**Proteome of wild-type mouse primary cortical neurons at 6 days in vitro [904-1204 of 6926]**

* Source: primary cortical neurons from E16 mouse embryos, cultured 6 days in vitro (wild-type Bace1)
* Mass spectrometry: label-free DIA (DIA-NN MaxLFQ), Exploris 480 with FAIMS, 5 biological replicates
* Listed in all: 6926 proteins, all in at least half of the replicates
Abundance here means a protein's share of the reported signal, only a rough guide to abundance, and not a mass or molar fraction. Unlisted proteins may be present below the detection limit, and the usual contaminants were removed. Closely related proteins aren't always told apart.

| rank | symbol | share (%) |
| --- | --- | --- |
| 904 | Enoph1 | 0.018 |
| 905 | Arhgef7 | 0.018 |
| 906 | Cse1l | 0.018 |
| 907 | Rheb | 0.018 |
| 908 | Ppp1cc | 0.018 |
| 909 | Abi1 | 0.018 |
| 910 | Naa15 | 0.018 |
| 911 | Map1s | 0.018 |
| 912 | Fam162a | 0.018 |
| 913 | Kif5b | 0.018 |
| 914 | Map1lc3b | 0.018 |
| 915 | Ndufa7 | 0.018 |
| 916 | Rer1 | 0.018 |
| 917 | Ugp2 | 0.018 |
| 918 | Glod4 | 0.018 |
| 919 | Psmd4 | 0.018 |
| 920 | Rpl3 | 0.018 |
| 921 | Ppm1a | 0.018 |
| 922 | Tnpo2 | 0.018 |
| 923 | Ap1m1 | 0.018 |
| 924 | Phyhipl | 0.018 |
| 925 | Psmd5 | 0.018 |
| 926 | Sccpdh | 0.018 |
| 927 | Mars1 | 0.018 |
| 928 | Snrpa1 | 0.017 |
| 929 | Copb1 | 0.017 |
| 930 | Srsf6 | 0.017 |
| 931 | Plppr3 | 0.017 |
| 932 | Ermp1 | 0.017 |
| 933 | Txndc5 | 0.017 |
| 934 | Ap1g1 | 0.017 |
| 935 | Sf3a1 | 0.017 |
| 936 | Edf1 | 0.017 |
| 937 | Arhgap1 | 0.017 |
| 938 | Ddx3y/Ddx3x | 0.017 |
| 939 | Neo1 | 0.017 |
| 940 | Ybx1 | 0.017 |
| 941 | Rbbp4 | 0.017 |
| 942 | Prpf38a | 0.017 |
| 943 | Pgrmc2 | 0.017 |
| 944 | Gpd2 | 0.017 |
| 945 | Ube2z | 0.017 |
| 946 | Gspt2/Gspt1 | 0.017 |
| 947 | Cars1 | 0.017 |
| 948 | Dctn1 | 0.017 |
| 949 | Sugt1 | 0.017 |
| 950 | Ncln | 0.017 |
| 951 | Lman1 | 0.017 |
| 952 | Atp1b2 | 0.017 |
| 953 | Adss2 | 0.017 |
| 954 | Ccar2 | 0.017 |
| 955 | Asrgl1 | 0.017 |
| 956 | Hadh | 0.017 |
| 957 | Tmem33 | 0.017 |
| 958 | Vta1 | 0.017 |
| 959 | Tcerg1 | 0.017 |
| 960 | Anxa6 | 0.016 |
| 961 | Stoml2 | 0.016 |
| 962 | Trim3 | 0.016 |
| 963 | Eif3h | 0.016 |
| 964 | Dhx15 | 0.016 |
| 965 | Ctbp1 | 0.016 |
| 966 | Pcyox1 | 0.016 |
| 967 | Idh2 | 0.016 |
| 968 | Macroh2a2 | 0.016 |
| 969 | Slc25a1 | 0.016 |
| 970 | Ruvbl2 | 0.016 |
| 971 | Rab3b | 0.016 |
| 972 | Camk2b | 0.016 |
| 973 | Plpp3 | 0.016 |
| 974 | Irgq | 0.016 |
| 975 | Lman2 | 0.016 |
| 976 | Hmgn5 | 0.016 |
| 977 | Rdh11 | 0.016 |
| 978 | Sh3gl1/Sh3gl2 | 0.016 |
| 979 | Rab10 | 0.016 |
| 980 | Pdcd5 | 0.016 |
| 981 | Nlgn3 | 0.016 |
| 982 | Vps26a | 0.016 |
| 983 | Spcs2 | 0.016 |
| 984 | Timm13 | 0.016 |
| 985 | Tceal5/Tceal3 | 0.016 |
| 986 | Agap3 | 0.016 |
| 987 | Dynll2 | 0.016 |
| 988 | Mtnd1 | 0.016 |
| 989 | Tspan3 | 0.016 |
| 990 | Ncstn | 0.016 |
| 991 | Ppp2r2a | 0.016 |
| 992 | Cadm1 | 0.016 |
| 993 | Gdap1l1 | 0.016 |
| 994 | Shmt2 | 0.016 |
| 995 | Arf6 | 0.016 |
| 996 | Abracl | 0.016 |
| 997 | Aacs | 0.016 |
| 998 | Acaca | 0.016 |
| 999 | Vars1 | 0.016 |
| 1000 | Tmed7 | 0.016 |
| 1001 | Ranbp3 | 0.016 |
| 1002 | Gsr | 0.016 |
| 1003 | Brox | 0.016 |
| 1004 | Ipo5 | 0.016 |
| 1005 | Acadm | 0.016 |
| 1006 | Dad1 | 0.016 |
| 1007 | Plcb1 | 0.016 |
| 1008 | Cyc1 | 0.016 |
| 1009 | Prune1 | 0.016 |
| 1010 | Tpm3-rs7 | 0.016 |
| 1011 | Sf3b3 | 0.016 |
| 1012 | Nptn | 0.016 |
| 1013 | Prps2 | 0.015 |
| 1014 | Ube2e3 | 0.015 |
| 1015 | Clip2 | 0.015 |
| 1016 | Tmx1 | 0.015 |
| 1017 | Dnaja1 | 0.015 |
| 1018 | Gnaz | 0.015 |
| 1019 | Gna11 | 0.015 |
| 1020 | Rps13 | 0.015 |
| 1021 | Pgam5 | 0.015 |
| 1022 | Cops2 | 0.015 |
| 1023 | Pitpnc1 | 0.015 |
| 1024 | Cep170 | 0.015 |
| 1025 | Pip4p1 | 0.015 |
| 1026 | Cyria | 0.015 |
| 1027 | Aimp1 | 0.015 |
| 1028 | Ap3b2 | 0.015 |
| 1029 | Ddx6 | 0.015 |
| 1030 | Ndrg1 | 0.015 |
| 1031 | Lamtor2 | 0.015 |
| 1032 | Hnrnpll | 0.015 |
| 1033 | Nmt1 | 0.015 |
| 1034 | Crocc | 0.015 |
| 1035 | Luc7l2 | 0.015 |
| 1036 | Acp2 | 0.015 |
| 1037 | Prkra | 0.015 |
| 1038 | Ank2 | 0.015 |
| 1039 | Erp44 | 0.015 |
| 1040 | Ube3c | 0.015 |
| 1041 | Ahnak | 0.015 |
| 1042 | Hras | 0.015 |
| 1043 | Galnt2 | 0.015 |
| 1044 | Ctnnb1 | 0.015 |
| 1045 | Mest | 0.015 |
| 1046 | Rbm8a | 0.015 |
| 1047 | Lta4h | 0.015 |
| 1048 | Ndufa12 | 0.015 |
| 1049 | Appl1 | 0.015 |
| 1050 | Sh3glb1 | 0.015 |
| 1051 | Ppp2r5d | 0.015 |
| 1052 | Phpt1 | 0.015 |
| 1053 | Ncs1 | 0.015 |
| 1054 | Snrpc | 0.015 |
| 1055 | Fabp3 | 0.015 |
| 1056 | Abi2 | 0.015 |
| 1057 | Akap9 | 0.015 |
| 1058 | Drg2 | 0.015 |
| 1059 | Eif3g | 0.015 |
| 1060 | Bag6 | 0.015 |
| 1061 | Cplx1 | 0.015 |
| 1062 | Plppr1 | 0.015 |
| 1063 | Hadha | 0.015 |
| 1064 | Septin9 | 0.015 |
| 1065 | Tsg101 | 0.015 |
| 1066 | Gmpr | 0.015 |
| 1067 | Prps1 | 0.015 |
| 1068 | Wdr47 | 0.015 |
| 1069 | Hnrnpr | 0.015 |
| 1070 | Ptn | 0.015 |
| 1071 | G6pdx | 0.015 |
| 1072 | Dek | 0.015 |
| 1073 | Xpnpep1 | 0.015 |
| 1074 | Atg3 | 0.015 |
| 1075 | Gspt1 | 0.015 |
| 1076 | Prpsap2 | 0.014 |
| 1077 | Nmral1 | 0.014 |
| 1078 | Elavl2/Elavl3/Elavl4 | 0.014 |
| 1079 | Pgm1 | 0.014 |
| 1080 | Rab5b | 0.014 |
| 1081 | Pcnp | 0.014 |
| 1082 | Plaa | 0.014 |
| 1083 | Pgap1 | 0.014 |
| 1084 | Shtn1 | 0.014 |
| 1085 | Tmem65 | 0.014 |
| 1086 | Gpc2 | 0.014 |
| 1087 | Psmb3 | 0.014 |
| 1088 | Srsf5 | 0.014 |
| 1089 | Capn2 | 0.014 |
| 1090 | Ppp3ca | 0.014 |
| 1091 | Ctps1 | 0.014 |
| 1092 | Tmx3 | 0.014 |
| 1093 | Trappc3 | 0.014 |
| 1094 | Snap47 | 0.014 |
| 1095 | Sf3b6 | 0.014 |
| 1096 | Idh3b | 0.014 |
| 1097 | Farsb | 0.014 |
| 1098 | Pip4k2b | 0.014 |
| 1099 | Tbc1d10b | 0.014 |
| 1100 | Arglu1 | 0.014 |
| 1101 | Prpf8 | 0.014 |
| 1102 | Alg10b | 0.014 |
| 1103 | Banf1 | 0.014 |
| 1104 | Me1 | 0.014 |
| 1105 | Lnpk | 0.014 |
| 1106 | Pttg1ip | 0.014 |
| 1107 | Lrrc47 | 0.014 |
| 1108 | Dhcr7 | 0.014 |
| 1109 | Mfsd8 | 0.014 |
| 1110 | Mpdu1 | 0.014 |
| 1111 | Cadps | 0.014 |
| 1112 | Bub3 | 0.014 |
| 1113 | Nomo1 | 0.014 |
| 1114 | Prmt5 | 0.014 |
| 1115 | Cdh13 | 0.014 |
| 1116 | Alg2 | 0.014 |
| 1117 | Auh | 0.014 |
| 1118 | Uchl5 | 0.014 |
| 1119 | Stx12 | 0.014 |
| 1120 | Hdlbp | 0.014 |
| 1121 | Atp6v1d | 0.014 |
| 1122 | Dnm2 | 0.014 |
| 1123 | Ppp1r7 | 0.014 |
| 1124 | Tiprl | 0.014 |
| 1125 | Msmo1 | 0.014 |
| 1126 | Chchd2 | 0.014 |
| 1127 | Map2k4 | 0.014 |
| 1128 | Pnp | 0.014 |
| 1129 | Rapgef1 | 0.014 |
| 1130 | Tpp2 | 0.014 |
| 1131 | Rbm39 | 0.014 |
| 1132 | Cul3 | 0.014 |
| 1133 | Camk2d | 0.014 |
| 1134 | Snx27 | 0.014 |
| 1135 | Maoa | 0.014 |
| 1136 | Surf4 | 0.013 |
| 1137 | Dnm1 | 0.013 |
| 1138 | Pc | 0.013 |
| 1139 | Ociad1 | 0.013 |
| 1140 | Ndufc2 | 0.013 |
| 1141 | Snrnp40 | 0.013 |
| 1142 | Ntm | 0.013 |
| 1143 | Strap | 0.013 |
| 1144 | Nrdc | 0.013 |
| 1145 | Scamp1 | 0.013 |
| 1146 | Bsg | 0.013 |
| 1147 | Acaa2 | 0.013 |
| 1148 | Etf1 | 0.013 |
| 1149 | Tom1l2 | 0.013 |
| 1150 | Xpo1 | 0.013 |
| 1151 | Map2k1/Map2k2 | 0.013 |
| 1152 | Pdcd6 | 0.013 |
| 1153 | Rhot1 | 0.013 |
| 1154 | Hnrnpul2 | 0.013 |
| 1155 | Ckap5 | 0.013 |
| 1156 | Ak3 | 0.013 |
| 1157 | Aldh5a1 | 0.013 |
| 1158 | Ndufa2 | 0.013 |
| 1159 | Spire1 | 0.013 |
| 1160 | Eml4 | 0.013 |
| 1161 | Sh3gl2 | 0.013 |
| 1162 | Glo1 | 0.013 |
| 1163 | Wbp2 | 0.013 |
| 1164 | Hdhd2 | 0.013 |
| 1165 | Sec23ip | 0.013 |
| 1166 | Cask | 0.013 |
| 1167 | Smarcc2 | 0.013 |
| 1168 | Cyfip2 | 0.013 |
| 1169 | Lmna | 0.013 |
| 1170 | Afap1 | 0.013 |
| 1171 | Nherf1 | 0.013 |
| 1172 | Tm9sf2 | 0.013 |
| 1173 | Anxa7 | 0.013 |
| 1174 | Lsamp | 0.013 |
| 1175 | Api5 | 0.013 |
| 1176 | Ndufb7 | 0.013 |
| 1177 | Plxnb2 | 0.013 |
| 1178 | Slc25a13 | 0.013 |
| 1179 | Ube2o | 0.013 |
| 1180 | Uggt1 | 0.013 |
| 1181 | Dlat | 0.013 |
| 1182 | Sec13 | 0.013 |
| 1183 | Sar1a | 0.013 |
| 1184 | Dnajb11 | 0.013 |
| 1185 | Dpp3 | 0.013 |
| 1186 | Wdr77 | 0.013 |
| 1187 | Gapvd1 | 0.013 |
| 1188 | Sacm1l | 0.013 |
| 1189 | Alcam | 0.013 |
| 1190 | Ppp1r9b | 0.013 |
| 1191 | Ppil1 | 0.013 |
| 1192 | Snx6 | 0.013 |
| 1193 | Erg28 | 0.012 |
| 1194 | Rap1gds1 | 0.012 |
| 1195 | Eif3d | 0.012 |
| 1196 | Adsl | 0.012 |
| 1197 | Ppp2r5e | 0.012 |
| 1198 | Pcna | 0.012 |
| 1199 | Syn3 | 0.012 |
| 1200 | Agk | 0.012 |
| 1201 | H1-1 | 0.012 |
| 1202 | Lamtor1 | 0.012 |
| 1203 | Clasp1 | 0.012 |
| 1204 | Emc4 | 0.012 |